## Bos taurus MAP1S, Microtubule-associated protein 1S

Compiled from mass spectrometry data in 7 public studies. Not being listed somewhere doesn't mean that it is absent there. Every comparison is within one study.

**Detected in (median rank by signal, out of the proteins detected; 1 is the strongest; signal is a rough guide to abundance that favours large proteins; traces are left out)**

arcuate nucleus	rank 900 of 4300 (1 study)
anterior pituitary	rank 920 of 3800 (1 study)
testis	rank 1900 of 4400 (1 study)
MDBK cells (Bos taurus with Caprine alphaherpesvirus 1)	rank 1800 of 3100 (1 study)
MDBK cells	rank 1800 of 3100 (1 study)
submandibular gland	rank 1900 of 3100 (1 study)
myoblasts	rank 3000 of 4800 (1 study)
granulosa cells	rank 2800 of 4100 (1 study)